## Proteins co-purifying with GFP-tagged ZmENR1 from maize anther chloroplast extracts

ZmENR1 is a maize enoyl-ACP reductase, the enzyme that catalyses the last reduction in each cycle of fatty acid chain elongation in plastids. In anthers, plastid fatty acids supply lipids for the anther cuticle and pollen wall. Chloroplasts were isolated from anthers of plants expressing GFP-ZmENR1 from its own promoter and lysed, and GFP-binding beads were used to pull down the tagged protein with its partners. The same procedure applied to wild-type plants without GFP served as the background control.

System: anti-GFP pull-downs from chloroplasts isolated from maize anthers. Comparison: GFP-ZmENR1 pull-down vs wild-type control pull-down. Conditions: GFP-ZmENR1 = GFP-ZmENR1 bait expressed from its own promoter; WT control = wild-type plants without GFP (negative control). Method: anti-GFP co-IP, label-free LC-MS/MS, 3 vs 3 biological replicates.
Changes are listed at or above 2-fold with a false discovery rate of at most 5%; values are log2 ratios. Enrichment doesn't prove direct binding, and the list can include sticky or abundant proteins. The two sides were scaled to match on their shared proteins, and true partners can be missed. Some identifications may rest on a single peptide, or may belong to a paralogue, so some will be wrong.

Of 84 proteins tested, 16 were enriched.

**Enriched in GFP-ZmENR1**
gene name,accession,name,log2 ratio,same direction in
psbD,P48184,Photosystem II D2 protein,+4.2,3/3
PIP1-1,Q41870,Aquaporin PIP1-1,+3.5,3/3
CRT,Q9SP22,Calreticulin,+3.1,3/3
CAB-M9,P27497,"Chlorophyll a-b binding protein M9, chloroplastic",+3.0,3/3
ANT1/ANT2,P04709,"ADP,ATP carrier protein 1, mitochondrial",+2.6,3/3
ATPA,P05494,"ATP synthase subunit alpha, mitochondrial",+1.6,3/3

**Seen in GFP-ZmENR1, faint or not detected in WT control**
gene,accession,protein,replicates detected
LOC100283232,C0P624,3-hydroxyacyl-[acyl-carrier-protein] dehydratase,3/3
psbB,P05641,Photosystem II CP47 reaction center protein,3/3
ANT2,P12857,"ADP,ATP carrier protein 2, mitochondrial",3/3
IRL,P52580,Isoflavone reductase homolog IRL,3/3
COAC2/COAC1,B4F8I5,Mitochondrial carrier protein CoAc2,3/3
psbE,P69388,Cytochrome b559 subunit alpha,3/3
BIPE2,P24067,Luminal-binding protein 2,3/3
atpF,P48186,"ATP synthase subunit b, chloroplastic",3/3
ALS2,Q41769,"Acetolactate synthase 2, chloroplastic",3/3
DER2.2/DER2.1,Q4G2J3,Derlin-2.2,3/3

The 3-hydroxyacyl-ACP dehydratase was detected only with the bait, which fits an interactor because it acts one step before enoyl-ACP reductase in the same elongation cycle. Many other enriched proteins belong to mitochondria, the endoplasmic reticulum or the plasma membrane, including ADP/ATP carriers, calreticulin, BiP, derlin and an aquaporin. Abundant thylakoid membrane proteins such as photosystem II subunits were also enriched. This points to a crude organelle preparation and to abundant membrane proteins binding the beads nonspecifically, so these are not all likely direct partners of ZmENR1.